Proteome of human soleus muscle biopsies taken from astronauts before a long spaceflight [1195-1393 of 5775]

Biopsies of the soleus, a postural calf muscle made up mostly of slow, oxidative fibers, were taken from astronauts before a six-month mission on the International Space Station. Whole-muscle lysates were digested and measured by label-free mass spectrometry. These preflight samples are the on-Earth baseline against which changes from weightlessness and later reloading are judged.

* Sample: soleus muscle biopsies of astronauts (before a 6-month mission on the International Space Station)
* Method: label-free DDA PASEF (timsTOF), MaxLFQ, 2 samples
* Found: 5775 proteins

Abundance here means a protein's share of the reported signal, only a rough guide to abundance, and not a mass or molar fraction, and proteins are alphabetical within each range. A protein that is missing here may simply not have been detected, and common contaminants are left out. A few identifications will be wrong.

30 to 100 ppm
gene name	accession	name
ACSL3	O95573	Fatty acid CoA ligase Acsl3
ADAM9	Q13443	Disintegrin and metalloproteinase domain-containing protein 9
ADCY3	O60266	Adenylate cyclase type 3
ADI1	Q9BV57	Acireductone dioxygenase
AFDN	P55196	Afadin
AKAP12	Q02952	A-kinase anchor protein 12
AKR7A2	O43488	Aflatoxin B1 aldehyde reductase member 2
AKT2	P31751	RAC-beta serine/threonine-protein kinase
ALDH1L2	Q3SY69	Mitochondrial 10-formyltetrahydrofolate dehydrogenase
AMOTL2	Q9Y2J4	Angiomotin-like protein 2
AMY2B/AMY2A	P19961	Alpha-amylase 2B
AQR	O60306	RNA helicase aquarius
ARCN1	P48444	Coatomer subunit delta
ARG1	P05089	Arginase-1
ART3	Q13508	Ecto-ADP-ribosyltransferase 3
ASAH1	Q13510	Acid ceramidase
ASCC3	Q8N3C0	Activating signal cointegrator 1 complex subunit 3
ATP2B4	P23634	Plasma membrane calcium-transporting ATPase 4
ATP6V0A2	Q9Y487	V-type proton ATPase 116 kDa subunit a 2
ATXN10	Q9UBB4	Ataxin-10
BCAS2	O75934	Pre-mRNA-splicing factor SPF27
BDH1	Q02338	D-beta-hydroxybutyrate dehydrogenase, mitochondrial
BPGM	P07738	Bisphosphoglycerate mutase
BSG	P35613	Basigin
C2orf49	Q9BVC5	Ashwin
CACNB1	Q02641	Voltage-dependent L-type calcium channel subunit beta-1
CAPN1	P07384	Calpain-1 catalytic subunit
CCDC59	Q9P031	Thyroid transcription factor 1-associated protein 26
CCT4	P50991	T-complex protein 1 subunit delta
CDK17	Q00537	Cyclin-dependent kinase 17
CHMP4B	Q9H444	Charged multivesicular body protein 4b
CMPK1	P30085	UMP-CMP kinase
CMYA5	Q8N3K9	Cardiomyopathy-associated protein 5
CNN3	Q15417	Calponin-3
COL6A2	P12110	Collagen alpha-2(VI) chain
CRYBG1	Q9Y4K1	Beta/gamma crystallin domain-containing protein 1
CSRP1	P21291	Cysteine and glycine-rich protein 1
CTDSPL2	Q05D32	CTD small phosphatase-like protein 2
CTU2	Q2VPK5	Cytoplasmic tRNA 2-thiolation protein 2
CUL5	Q93034	Cullin-5
DAG1	Q14118	Dystroglycan 1
DCTN1	Q14203	Dynactin subunit 1
DDT/DDTL	P30046	D-dopachrome decarboxylase
DDX17	Q92841	Probable ATP-dependent RNA helicase DDX17
DDX46	Q7L014	Probable ATP-dependent RNA helicase DDX46
DHX34	Q14147	Probable ATP-dependent RNA helicase DHX34
DNAJC21	Q5F1R6	DnaJ homolog subfamily C member 21
DNM1L	O00429	Dynamin-1-like protein
DOCK7	Q96N67	Dedicator of cytokinesis protein 7
DPH6	Q7L8W6	Diphthine--ammonia ligase
DRG1	Q9Y295	Developmentally-regulated GTP-binding protein 1
DSP	P15924	Desmoplakin
DST	Q03001	Dystonin
DSTN	P60981	Destrin
DYNLRB1	Q9NP97	Dynein light chain roadblock-type 1
ECPAS	Q5VYK3	Proteasome adapter and scaffold protein ECM29
EIF3L	Q9Y262	Eukaryotic translation initiation factor 3 subunit L
EIF4G1	Q04637	Eukaryotic translation initiation factor 4 gamma 1
EIF4H	Q15056	Eukaryotic translation initiation factor 4H
EPDR1	Q9UM22	Mammalian ependymin-related protein 1
EPS15L1	Q9UBC2	Epidermal growth factor receptor substrate 15-like 1
ERAL1	O75616	GTPase Era, mitochondrial
FAM184A	Q8NB25	Protein FAM184A
FARSA	Q9Y285	Phenylalanine--tRNA ligase alpha subunit
FBN2	P35556	Fibrillin-2
FECH	P22830	Ferrochelatase, mitochondrial
FGB	P02675	Fibrinogen beta chain
G3BP2	Q9UN86	Ras GTPase-activating protein-binding protein 2
GID8	Q9NWU2	Glucose-induced degradation protein 8 homolog
GIMAP1	Q8WWP7	GTPase IMAP family member 1
GINS3	Q9BRX5	DNA replication complex GINS protein PSF3
GLUD1/GLUD2	P00367	Glutamate dehydrogenase 1, mitochondrial
GNAI2	P04899	Guanine nucleotide-binding protein G(i) subunit alpha-2
GNAS	P63092	Guanine nucleotide-binding protein G(s) subunit alpha isoforms short
GNB1	P62873	Guanine nucleotide-binding protein G(I)/G(S)/G(T) subunit beta-1
GOLGA3	Q08378	Golgin subfamily A member 3
GPX1	P07203	Glutathione peroxidase 1
GRK5	P34947	G protein-coupled receptor kinase 5
GTF2F1	P35269	General transcription factor IIF subunit 1
HDAC3	O15379	Histone deacetylase 3
HGS	O14964	Hepatocyte growth factor-regulated tyrosine kinase substrate
HNRNPD	Q14103	Heterogeneous nuclear ribonucleoprotein D0
HNRNPLL	Q8WVV9	Heterogeneous nuclear ribonucleoprotein L-like
IARS1	P41252	Isoleucine--tRNA ligase, cytoplasmic
INTS13	Q9NVM9	Integrator complex subunit 13
KBTBD6	Q86V97	Kelch repeat and BTB domain-containing protein 6
KIF14	Q15058	Kinesin-like protein KIF14
KIF1B	O60333	Kinesin-like protein KIF1B
KIF23	Q02241	Kinesin-like protein KIF23
KPNA1	P52294	Importin subunit alpha-5
KPNA3	O00505	Importin subunit alpha-4
KPNA4	O00629	Importin subunit alpha-3
L2HGDH	Q9H9P8	L-2-hydroxyglutarate dehydrogenase, mitochondrial
LETM1	O95202	Mitochondrial proton/calcium exchanger protein
LIN37	Q96GY3	Protein lin-37 homolog
LMNB1	P20700	Lamin-B1
LMOD2	Q6P5Q4	Leiomodin-2
LUZP1	Q86V48	Leucine zipper protein 1
MAP2K6	P52564	Dual specificity mitogen-activated protein kinase kinase 6
MCCC1	Q96RQ3	Methylcrotonoyl-CoA carboxylase subunit alpha, mitochondrial
MCEE	Q96PE7	Methylmalonyl-CoA epimerase, mitochondrial
MCM5	P33992	DNA replication licensing factor MCM5
MED17	Q9NVC6	Mediator of RNA polymerase II transcription subunit 17
MGST2	Q99735	Microsomal glutathione S-transferase 2
MLIP	Q5VWP3	Muscular LMNA-interacting protein
MLXIP	Q9HAP2	MLX-interacting protein
MMUT	P22033	Methylmalonyl-CoA mutase, mitochondrial
MPZL1	O95297	Myelin protein zero-like protein 1
MRPL12/SLC25A10	P52815	Large ribosomal subunit protein bL12m
MRPS30	Q9NP92	Large ribosomal subunit protein mL65
MT-CO1	P00395	Cytochrome c oxidase subunit 1
MYBPH	Q13203	Myosin-binding protein H
MYL9	P24844	Myosin regulatory light polypeptide 9
MYPN	Q86TC9	Myopalladin
NACC1	Q96RE7	Nucleus accumbens-associated protein 1
NARS2	Q96I59	Asparaginyl-tRNA synthetase
NAV1	Q8NEY1	Neuron navigator 1
NCL	P19338	Nucleolin
NFKBIB	Q15653	NF-kappa-B inhibitor beta
NMT2	O60551	Glycylpeptide N-tetradecanoyltransferase 2
NPLOC4	Q8TAT6	Nuclear protein localization protein 4 homolog
NQO2	P16083	Ribosyldihydronicotinamide dehydrogenase [quinone]
NT5C	Q8TCD5	5'(3')-deoxyribonucleotidase, cytosolic type
NUP205	Q92621	Nuclear pore complex protein Nup205
PARN	O95453	Poly(A)-specific ribonuclease PARN
PARP4	Q9UKK3	Protein mono-ADP-ribosyltransferase PARP4
PCNT	O95613	Pericentrin
PDCD5	O14737	Programmed cell death protein 5
PDF	Q9HBH1	Peptide deformylase, mitochondrial
PDLIM7	Q9NR12	PDZ and LIM domain protein 7
PGAM1	P18669	Phosphoglycerate mutase 1
PGGT1B	P53609	Geranylgeranyl transferase type-1 subunit beta
PGM2	Q96G03	Phosphopentomutase
PHKA1	P46020	Phosphorylase b kinase regulatory subunit alpha, skeletal muscle isoform
PNP	P00491	Purine nucleoside phosphorylase
POFUT2	Q9Y2G5	GDP-fucose protein O-fucosyltransferase 2
POP1	Q99575	Ribonucleases P/MRP protein subunit POP1
PPP1CA	P62136	Serine/threonine-protein phosphatase PP1-alpha catalytic subunit
PPP2R5A	Q15172	Serine/threonine-protein phosphatase 2A 56 kDa regulatory subunit alpha isoform
PRB2	P02812	Basic salivary proline-rich protein 2
PRKAA2	P54646	5'-AMP-activated protein kinase catalytic subunit alpha-2
PRPF4	O43172	U4/U6 small nuclear ribonucleoprotein Prp4
PSMB6	P28072	Proteasome subunit beta type-6
PSMD4	P55036	26S proteasome non-ATPase regulatory subunit 4
PSME2	Q9UL46	Proteasome activator complex subunit 2
PTPN2	P17706	Tyrosine-protein phosphatase non-receptor type 2
PYROXD1	Q8WU10	Pyridine nucleotide-disulfide oxidoreductase domain-containing protein 1
QSOX1	O00391	Sulfhydryl oxidase 1
RAB21	Q9UL25	Ras-related protein Rab-21
RAB5B	P61020	Ras-related protein Rab-5B
RIGI	O95786	Antiviral innate immune response receptor RIG-I
RNF40	O75150	E3 ubiquitin-protein ligase BRE1B
RPL17	P18621	Large ribosomal subunit protein uL22
RPL9	P32969	Large ribosomal subunit protein uL6
RPS19BP1	Q86WX3	Active regulator of SIRT1
RPS2	P15880	Small ribosomal subunit protein uS5
SAA4	P35542	Serum amyloid A-4 protein
SAR1A	Q9NR31	Small COPII coat GTPase SAR1A
SCCPDH	Q8NBX0	Saccharopine dehydrogenase-like oxidoreductase
SEPTIN2	Q15019	Septin-2
SIRT5	Q9NXA8	NAD-dependent protein deacylase sirtuin-5, mitochondrial
SLC25A42	Q86VD7	Mitochondrial coenzyme A transporter SLC25A42
SMAD4	Q13485	Mothers against decapentaplegic homolog 4
SMARCC1	Q92922	SWI/SNF complex subunit SMARCC1
SNRNP40	Q96DI7	U5 small nuclear ribonucleoprotein 40 kDa protein
SNRPB/SNRPN	P14678	Small nuclear ribonucleoprotein-associated proteins B and B'
SPAG7	O75391	Sperm-associated antigen 7
SPTB	P11277	Spectrin beta chain, erythrocytic
SUN1	O94901	SUN domain-containing protein 1
TATDN1	Q6P1N9	Deoxyribonuclease TATDN1
TGFBR3	Q03167	Transforming growth factor beta receptor type 3
THOC1	Q96FV9	THO complex subunit 1
THOP1	P52888	Thimet oligopeptidase
TIMM44	O43615	Mitochondrial import inner membrane translocase subunit TIM44
TLE3	Q04726	Transducin-like enhancer protein 3
TMEM143	Q96AN5	Transmembrane protein 143
TRAF2	Q12933	TNF receptor-associated factor 2
TRIM54	Q9BYV2	Tripartite motif-containing protein 54
TTLL12	Q14166	Tubulin--tyrosine ligase-like protein 12
TXNRD1	Q16881	Thioredoxin reductase 1, cytoplasmic
UBE2I	P63279	SUMO-conjugating enzyme UBC9
UBR1	Q8IWV7	E3 ubiquitin-protein ligase UBR1
UBR5	O95071	E3 ubiquitin-protein ligase UBR5
UNC45B	Q8IWX7	Protein unc-45 homolog B
UPF2	Q9HAU5	Regulator of nonsense transcripts 2
USO1	O60763	General vesicular transport factor p115
USP13	Q92995	Ubiquitin carboxyl-terminal hydrolase 13
USP36	Q9P275	Ubiquitin carboxyl-terminal hydrolase 36
USP47	Q96K76	Ubiquitin carboxyl-terminal hydrolase 47
USP5	P45974	Ubiquitin carboxyl-terminal hydrolase 5
VARS1	P26640	Valine--tRNA ligase
VASN	Q6EMK4	Vasorin
VCAN	P13611	Versican core protein
VPS16	Q9H269	Vacuolar protein sorting-associated protein 16 homolog
VWA8	A3KMH1	von Willebrand factor A domain-containing protein 8
WWP2	O00308	NEDD4-like E3 ubiquitin-protein ligase WWP2
XRCC5	P13010	X-ray repair cross-complementing protein 5
YAP1	P46937	Transcriptional coactivator YAP1
ZC3H12C/ZC3H12A	Q9C0D7	Probable ribonuclease ZC3H12C